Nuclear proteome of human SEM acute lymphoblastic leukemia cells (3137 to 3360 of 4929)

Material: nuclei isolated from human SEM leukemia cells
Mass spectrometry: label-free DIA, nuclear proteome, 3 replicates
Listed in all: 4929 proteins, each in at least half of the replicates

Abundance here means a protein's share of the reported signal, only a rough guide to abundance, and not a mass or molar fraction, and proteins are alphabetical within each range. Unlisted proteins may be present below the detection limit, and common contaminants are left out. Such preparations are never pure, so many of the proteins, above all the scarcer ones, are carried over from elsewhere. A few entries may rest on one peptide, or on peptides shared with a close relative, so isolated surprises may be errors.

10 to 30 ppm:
Symbol	Description	Usual location
AASDHPPT	L-aminoadipate-semialdehyde dehydrogenase-phosphopantetheinyl transferase	cytoplasm and cytosol
ACADM	Medium-chain specific acyl-CoA dehydrogenase, mitochondrial	mitochondrion
ACO2	Aconitate hydratase, mitochondrial	mitochondrion
ACSF3	Malonate--CoA ligase ACSF3, mitochondrial	mitochondrion
ADPRS	ADP-ribosylhydrolase ARH3	nucleus and cytoplasm
AHDC1	Transcription factor Gibbin	nucleus and chromosome
AMZ2	Archaemetzincin-2	
ANAPC16	Anaphase-promoting complex subunit 16	cytoplasm and nucleus
AP3M1	AP-3 complex subunit mu-1	Golgi and cytoplasmic vesicle membrane
ARF4	ADP-ribosylation factor 4	Golgi and membrane
ASAP1	Arf-GAP with SH3 domain, ANK repeat and PH domain-containing protein 1	cytoplasm and membrane
ASCC2	Activating signal cointegrator 1 complex subunit 2	nucleus
ASXL2	Putative Polycomb group protein ASXL2	nucleus
ATP6V0A2	V-type proton ATPase 116 kDa subunit a 2	cell membrane and endosome membrane
ATP6V1C1	V-type proton ATPase subunit C 1	cytoplasmic vesicle and secretory vesicle
ATP6V1G1	V-type proton ATPase subunit G 1	apical cell membrane
ATRIP	ATR-interacting protein	nucleus
BAG1	BAG family molecular chaperone regulator 1	nucleus and cytoplasm
BAG5	BAG family molecular chaperone regulator 5	
BAG6	Large proline-rich protein BAG6	cytoplasm and cytosol
BEND7	BEN domain-containing protein 7	
C1orf52	UPF0690 protein C1orf52	
C6orf120	UPF0669 protein C6orf120	secreted
CAD	Multifunctional protein CAD	cytoplasm and nucleus
CARD19	Caspase recruitment domain-containing protein 19	nucleus and endoplasmic reticulum
CARF	Calcium-responsive transcription factor	nucleus
CARHSP1	Calcium-regulated heat-stable protein 1	cytoplasm and p-body
CASKIN2	Caskin-2	cytoplasm
CCDC174	Coiled-coil domain-containing protein 174	nucleus
CCNDBP1	Cyclin-D1-binding protein 1	cytoplasm and nucleus
CDC37	Hsp90 co-chaperone Cdc37	cytoplasm
CDCA2	Cell division cycle-associated protein 2	nucleus
CDK13	Cyclin-dependent kinase 13	nucleus
CDK19	Cyclin-dependent kinase 19	cytoplasm and perinuclear region
CDK2AP1	Cyclin-dependent kinase 2-associated protein 1	nucleus and chromosome
CETN3	Centrin-3	cytoplasm and cytoskeleton
CLK2	Dual specificity protein kinase CLK2	nucleus
CMC1	COX assembly mitochondrial protein homolog	mitochondrion
COA7	Cytochrome c oxidase assembly factor 7	mitochondrion
COMMD10	COMM domain-containing protein 10	cytoplasm and nucleus
COMMD2	COMM domain-containing protein 2	cytoplasm
COMMD5	COMM domain-containing protein 5	cytoplasm and nucleus
COMMD9	COMM domain-containing protein 9	nucleus and cytoplasmic vesicle
COMTD1	Catechol O-methyltransferase domain-containing protein 1	membrane
CTNNA1	Catenin alpha-1	cytoplasm and cytoskeleton
CUL4A	Cullin-4A	
DBNL	Drebrin-like protein	cytoplasm and cytoskeleton
DECR2	Peroxisomal 2,4-dienoyl-CoA reductase [(3E)-enoyl-CoA-producing]	peroxisome
DHX29	ATP-dependent RNA helicase DHX29	cytoplasm
DICER1	Endoribonuclease Dicer	cytoplasm and perinuclear region
DNAAF10	Dynein axonemal assembly factor 10	dynein axonemal particle
DYNC2H1	Cytoplasmic dynein 2 heavy chain 1	cytoplasm and cytoskeleton
EFL1	Elongation factor-like GTPase 1	
ELK1	ETS domain-containing protein Elk-1	nucleus
ELK4	ETS domain-containing protein Elk-4	nucleus
EML3	Echinoderm microtubule-associated protein-like 3	cytoplasm and cytoskeleton
FADS1	Acyl-CoA (8-3)-desaturase	endoplasmic reticulum and mitochondrion
FAM111B	Serine protease FAM111B	
FAR2	Fatty acyl-CoA reductase 2	peroxisome
FASTKD5	FAST kinase domain-containing protein 5, mitochondrial	mitochondrion
FLOT2	Flotillin-2	cell membrane and membrane
FNDC3A	Fibronectin type-III domain-containing protein 3A	Golgi
GAS7	Growth arrest-specific protein 7	cytoplasm
GET3	ATPase GET3	cytoplasm and endoplasmic reticulum
GIT1	ARF GTPase-activating protein GIT1	cytoplasm and synapse
GLT8D1	Glycosyltransferase 8 domain-containing protein 1	membrane
GMIP	GEM-interacting protein	
GNL3	Guanine nucleotide-binding protein-like 3	nucleus and nucleolus
GNPAT	Dihydroxyacetone phosphate acyltransferase	peroxisome
GOT2	Aspartate aminotransferase, mitochondrial	mitochondrion and cell membrane
GPN3	GPN-loop GTPase 3	
HAUS1	HAUS augmin-like complex subunit 1	cytoplasm and cytoskeleton
HAUS7	HAUS augmin-like complex subunit 7	cytoplasm and cytoskeleton
HOOK3	Protein Hook homolog 3	cytoplasm and cytoskeleton
HOXA9	Homeobox protein Hox-A9	nucleus and cytoplasm
HPSE	Heparanase	lysosome and secreted
HSP90AB2P	Putative heat shock protein HSP 90-beta 2	cytoplasm
HYPK	Huntingtin-interacting protein K	nucleus and cytoplasm
IDE	Insulin-degrading enzyme	cytoplasm and cytosol
IMP3	U3 small nucleolar ribonucleoprotein protein IMP3	nucleus and nucleolus
INPP4A	Inositol polyphosphate-4-phosphatase type I A	early endosome membrane and recycling endosome membrane
JARID2	Protein Jumonji	nucleus
KDM4C	Lysine-specific demethylase 4C	nucleus
KHDRBS2	KH domain-containing, RNA-binding, signal transduction-associated protein 2	nucleus
LAMTOR4	Ragulator complex protein LAMTOR4	lysosome
LONP2	Lon protease homolog 2, peroxisomal	peroxisome
LRRC57	Leucine-rich repeat-containing protein 57	membrane
MAP2K3	Dual specificity mitogen-activated protein kinase kinase 3	
MCUR1	Mitochondrial calcium uniporter regulator 1	mitochondrion
MECR	Enoyl-[acyl-carrier-protein] reductase, mitochondrial	mitochondrion and cytoplasm
MED13	Mediator of RNA polymerase II transcription subunit 13	nucleus
METTL14	N(6)-adenosine-methyltransferase non-catalytic subunit METTL14	nucleus
MFSD10	Major facilitator superfamily domain-containing protein 10	nucleus and cell membrane
MGA	MAX gene-associated protein	nucleus
MKI67	Proliferation marker protein Ki-67	chromosome and nucleus
MLKL	Mixed lineage kinase domain-like protein	cytoplasm and cell membrane
MLLT1	Protein ENL	nucleus
MLYCD	Malonyl-CoA decarboxylase, mitochondrial	cytoplasm and mitochondrion
MPC2	Mitochondrial pyruvate carrier 2	mitochondrion
MPRIP	Myosin phosphatase Rho-interacting protein	cytoplasm and cytoskeleton
MRPL47	Large ribosomal subunit protein uL29m	mitochondrion
MRPS16	Small ribosomal subunit protein bS16m	mitochondrion
MSANTD4	Myb/SANT-like DNA-binding domain-containing protein 4	
MSL3	MSL complex subunit 3	nucleus
MTFR1L	Mitochondrial fission regulator 1-like	mitochondrion
MTIF3	Translation initiation factor IF-3, mitochondrial	mitochondrion
MUCL3	Mucin-like protein 3	cell membrane and cytoplasm
MYBPC3	Myosin-binding protein C, cardiac-type	
MYL6B	Myosin light chain 6B	
NAA50	N-alpha-acetyltransferase 50	cytoplasm and nucleus
NAB2	NGFI-A-binding protein 2	nucleus
NARS1	Asparagine--tRNA ligase, cytoplasmic	cytoplasm
NAT14	Probable N-acetyltransferase 14	membrane
NFATC2IP	NFATC2-interacting protein	nucleus and cytoplasm
NMD3	60S ribosomal export protein NMD3	cytoplasm and nucleus
NUBPL	Iron-sulfur cluster transfer protein NUBPL	mitochondrion
ORC1	Origin recognition complex subunit 1	nucleus
PAGR1	PAXIP1-associated glutamate-rich protein 1	nucleus
PARP2	Poly [ADP-ribose] polymerase 2	nucleus and chromosome
PDCD5	Programmed cell death protein 5	
PEX10	Peroxisome biogenesis factor 10	peroxisome
PEX3	Peroxisomal biogenesis factor 3	peroxisome
PGD	6-phosphogluconate dehydrogenase, decarboxylating	cytoplasm
PHF2	Lysine-specific demethylase PHF2	nucleus and nucleolus
PHF20	PHD finger protein 20	nucleus
PHF20L1	PHD finger protein 20-like protein 1	nucleus
PIGO	GPI ethanolamine phosphate transferase 3, catalytic subunit	endoplasmic reticulum
PIK3R4	Phosphoinositide 3-kinase regulatory subunit 4	late endosome and cytoplasmic vesicle
PLAA	Phospholipase A-2-activating protein	nucleus and cytoplasm
PLCB2	1-phosphatidylinositol 4,5-bisphosphate phosphodiesterase beta-2	
POLD2	DNA polymerase delta subunit 2	nucleus
POLR3F	DNA-directed RNA polymerase III subunit RPC6	nucleus
POP1	Ribonucleases P/MRP protein subunit POP1	nucleus and nucleolus
PPP1R12C	Protein phosphatase 1 regulatory subunit 12C	cytoplasm and cytoskeleton
PPP1R9B	Neurabin-2	cytoplasm and cytoskeleton
PPP2CA	Serine/threonine-protein phosphatase 2A catalytic subunit alpha isoform	cytoplasm and nucleus
PRDX4	Peroxiredoxin-4	cytoplasm and endoplasmic reticulum
PRKACA	cAMP-dependent protein kinase catalytic subunit alpha	cytoplasm and cell membrane
PRRC2B	Protein PRRC2B	
PSD3	PH and SEC7 domain-containing protein 3	cell membrane and cell projection
PSMB1	Proteasome subunit beta type-1	cytoplasm and nucleus
PSMB3	Proteasome subunit beta type-3	cytoplasm and nucleus
PSMC5	26S proteasome regulatory subunit 8	cytoplasm and nucleus
PSMD7	26S proteasome non-ATPase regulatory subunit 7	
PUS7	Pseudouridylate synthase 7 homolog	nucleus
PWWP2A	PWWP domain-containing protein 2A	nucleus
PXDN	Peroxidasin homolog	secreted and extracellular space
RAI14	Ankycorbin	cytoplasm and cytoskeleton
RANBP3	Ran-binding protein 3	cytoplasm and nucleus
RBM15B	Putative RNA-binding protein 15B	nucleus and nucleoplasm
RBM19	Probable RNA-binding protein 19	nucleus and nucleolus
REPS1	RalBP1-associated Eps domain-containing protein 1	membrane and clathrin-coated pit
RFX7	DNA-binding protein RFX7	nucleus
RLF	Zinc finger protein Rlf	nucleus
RMND1	Required for meiotic nuclear division protein 1 homolog	mitochondrion
ROCK1	Rho-associated protein kinase 1	cytoplasm and cytoskeleton
RRP12	RRP12-like protein	nucleus and nucleolus
RSBN1L	Lysine-specific demethylase RSBN1L	nucleus
RTN3	Reticulon-3	endoplasmic reticulum and Golgi
S100A8	Protein S100-A8	secreted and cytoplasm
SCAF1	Splicing factor, arginine/serine-rich 19	nucleus
SCO1	Protein SCO1 homolog, mitochondrial	mitochondrion
SCOC	Short coiled-coil protein	Golgi and cytoplasm
SDHB	Succinate dehydrogenase [ubiquinone] iron-sulfur subunit, mitochondrial	mitochondrion
SERINC1	Serine incorporator 1	endoplasmic reticulum
SH3BGRL3	SH3 domain-binding glutamic acid-rich-like protein 3	cytoplasm and cytosol
SHKBP1	SH3KBP1-binding protein 1	lysosome
SLC25A32	Solute carrier family 25 member 32	mitochondrion
SLC35E1	Solute carrier family 35 member E1	membrane
SLFN5	Schlafen family member 5	
SMG1	Serine/threonine-protein kinase SMG1	nucleus and cytoplasm
SMG6	Telomerase-binding protein EST1A	nucleus and nucleolus
SNUPN	Snurportin-1	nucleus and cytoplasm
SNX1	Sorting nexin-1	endosome membrane and Golgi
SORBS2	Sorbin and SH3 domain-containing protein 2	cytoplasm and perinuclear region
SPTY2D1	Protein SPT2 homolog	nucleus and nucleolus
STK25	Serine/threonine-protein kinase 25	cytoplasm and Golgi
STX6	Syntaxin-6	Golgi and recycling endosome membrane
TAF8	Transcription initiation factor TFIID subunit 8	nucleus and cytoplasm
TALDO1	Transaldolase	nucleus and cytoplasm
TARS1	Threonine--tRNA ligase 1, cytoplasmic	cytoplasm
TBC1D10B	TBC1 domain family member 10B	cytoplasm and cell membrane
TBC1D10C	Carabin	
TENT2	Poly(A) RNA polymerase GLD2	cytoplasm and nucleus
THEM6	Protein THEM6	secreted
TIMM17A	Mitochondrial import inner membrane translocase subunit Tim17-A	mitochondrion
TIMM29	Mitochondrial import inner membrane translocase subunit Tim29	mitochondrion
TMEM41A	Transmembrane protein 41A	membrane
TMX3	Protein disulfide-isomerase TMX3	endoplasmic reticulum
TNPO3	Transportin-3	nucleus and cytoplasm
TNRC6B	Trinucleotide repeat-containing gene 6B protein	cytoplasm and p-body
TPD52	Tumor protein D52	
TRAF6	TNF receptor-associated factor 6	cytoplasm and cell cortex
TRIOBP	TRIO and F-actin-binding protein	nucleus and cytoplasm
TTI1	TELO2-interacting protein 1 homolog	cytoplasm
TYK2	Non-receptor tyrosine-protein kinase TYK2	
UACA	Uveal autoantigen with coiled-coil domains and ankyrin repeats	nucleus and cytoplasm
UBA1	Ubiquitin-like modifier-activating enzyme 1	cytoplasm and mitochondrion
UBE2E3	Ubiquitin-conjugating enzyme E2 E3	nucleus and cytoplasm
UBR5	E3 ubiquitin-protein ligase UBR5	nucleus and cytoplasm
UNC45A	Protein unc-45 homolog A	cytoplasm and perinuclear region
VAT1	Synaptic vesicle membrane protein VAT-1 homolog	cytoplasm and mitochondrion
VAV1	Proto-oncogene vav	
VIL1	Villin-1	cytoplasm and cytoskeleton
VPS35L	VPS35 endosomal protein-sorting factor-like	membrane and endosome
VWA8	von Willebrand factor A domain-containing protein 8	mitochondrion and peroxisome
WASHC2A	WASH complex subunit 2A	early endosome membrane and cell membrane
WRAP53	Telomerase Cajal body protein 1	nucleus and cajal body
WT1	Wilms tumor protein	nucleus and nucleolus
YIF1B	Protein YIF1B	endoplasmic reticulum and Golgi
YIPF5	Protein YIPF5	endoplasmic reticulum and Golgi
ZBTB1	Zinc finger and BTB domain-containing protein 1	nucleus and nucleoplasm
ZC3H12D	Probable ribonuclease ZC3H12D	cytoplasm and p-body
ZCCHC10	Zinc finger CCHC domain-containing protein 10	
ZCRB1	Zinc finger CCHC-type and RNA-binding motif-containing protein 1	nucleus and nucleoplasm
ZDHHC13	Palmitoyltransferase ZDHHC13	Golgi and cytoplasmic vesicle membrane
ZDHHC17	Palmitoyltransferase ZDHHC17	Golgi and cytoplasmic vesicle membrane
ZDHHC5	Palmitoyltransferase ZDHHC5	cell membrane and synapse
ZFPL1	Zinc finger protein-like 1	Golgi
ZKSCAN8	Zinc finger protein with KRAB and SCAN domains 8	nucleus
ZNF385A	Zinc finger protein 385A	cytoplasm and nucleus
ZNF407	Zinc finger protein 407	nucleus
ZNF618	Zinc finger protein 618	nucleus and chromosome
ZNHIT1	Zinc finger HIT domain-containing protein 1	nucleus